# Homo sapiens TCL1A – T-cell leukemia/lymphoma protein 1A

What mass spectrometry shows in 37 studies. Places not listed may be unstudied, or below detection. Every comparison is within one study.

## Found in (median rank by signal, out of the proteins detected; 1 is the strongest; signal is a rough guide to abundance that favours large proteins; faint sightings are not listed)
  2-cell embryo — no. 3 of 6100 (1 study)
  blastocyst — no. 3 of 5800 (1 study)
  germinal vesicle oocytes — no. 5 of 6000 (1 study)
  naive B cells — no. 120 of 3300 (2 studies, 120 to 130)
  oocytes — no. 200 of 1900 (1 study)
  chronic lymphocytic leukemia cells — no. 300 of 3800 (3 studies, 150 to 840)
  JeKo-1 cells — no. 380 of 5500 (1 study)
  tonsil — no. 410 of 5000 (1 study)
  Ramos cells — no. 490 of 5500 (4 studies, 280 to 1000)
  B-ALL cells — no. 340 of 1800 (1 study)
  Burkitt lymphoma tumor — no. 680 of 4900 (1 study)
  B cells — no. 750 of 4400 (2 studies, 160 to 1300)
  gastric tumor tissue immune cells — no. 530 of 1600 (1 study)
  NALM-6 cells — no. 2200 of 8100 (1 study)
  OCI-Ly1 cells — no. 2400 of 7900 (1 study)
  peripheral blood mononuclear cells — no. 2200 of 6300 (3 studies, 2000 to 2800)
  lymphoblastoid cells — no. 2000 of 3600 (2 studies, 1400 to 2600)
  vertebra bone marrow — no. 3200 of 5400 (1 study)
  RS4;11 cells — no. 3500 of 5800 (1 study)
  vertebra — no. 3600 of 5700 (1 study)
  pelvis bone marrow — no. 3600 of 5500 (1 study)
  SD-1 cells — no. 3700 of 5700 (1 study)
  DAOY cells — no. 4400 of 7000 (1 study)
  MM6 cells — no. 4000 of 5900 (1 study)
  LP-1 cells — no. 5600 of 8100 (1 study)
  K562 cells — no. 5700 of 8100 (1 study)

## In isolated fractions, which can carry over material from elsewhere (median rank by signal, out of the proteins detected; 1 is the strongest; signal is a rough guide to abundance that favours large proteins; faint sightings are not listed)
  activated naive B cells, cytoplasm — no. 86 of 560 (1 study)
  BLaER1 cells, chromatin — no. 260 of 4800 (1 study)

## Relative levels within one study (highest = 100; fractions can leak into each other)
  RS4;11 cells cell surface 100, KOPN-8 cells cell surface 86, SUP-B15 cells cell surface 45, TOM-1 cells cell surface 36, down to BV-173 cells cell surface 33
  380 cells 100, Kasumi-10 cells 76, COG-LL-402h cells 74, TMD5 cells 70, down to A3 cells 4
  gastric tumor tissue immune cells 100

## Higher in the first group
  aneurysm tissue without thrombus vs control aorta [infrarenal abdominal aorta tissue from human adults]: quantified only in AAA no thrombus (n=5)

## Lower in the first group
  EBV infection (2 days) vs uninfected [primary B cells isolated from human peripheral blood and cultured]: 1.8× (n=3)
  EBV infection (4 days) vs uninfected [primary B cells isolated from human peripheral blood and cultured]: 5.2× (n=3)
  EBV infection (7 days) vs uninfected [primary B cells isolated from human peripheral blood and cultured]: 7.6× (n=3)
  EBV infection (14 days) vs uninfected [primary B cells isolated from human peripheral blood and cultured]: 7.8× (n=3)
  EBV infection (28 days) vs uninfected [primary B cells isolated from human peripheral blood and cultured]: 9.3× (n=3)
  96 h after BCR stimulation vs before stimulation [primary chronic lymphocytic leukemia B cells from peripheral blood of patients, cultured ex vivo]: 4.6× (n=6)
  iPSC 201B7 vs parental dermal fibroblasts [human induced pluripotent stem cells 201B7 vs human dermal fibroblasts HDF1388 in culture]: quantified only in Fibroblasts (n=3)
  classical Hodgkin lymphoma cells vs small lymphocytic lymphoma cells [laser-microdissected cells from FFPE lymph node tissue of a patient with composite lymphoma]: 2.3× (n=4, technical repeats)
  DOT1L inhibitor plus EZH2 inhibitor vs DMSO [human SU-DHL-6 diffuse large B cell lymphoma cells]: 1.5× (n=4)

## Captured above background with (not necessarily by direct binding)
  TCL1A antibody pull-down vs IgG isotype control [immunoprecipitates from human chronic lymphocytic leukemia cells vs immunoprecipitates from human B-cell lysates]: 38× (n=3)

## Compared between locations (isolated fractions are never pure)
  CD8+ T cells vs B cells [Homo sapiens]: quantified only in B cells (n=4)
  RS4;11 B-ALL cells vs EBV B lymphoblastoid cells [Homo sapiens cell surface]: quantified only in RS4;11 (n=3)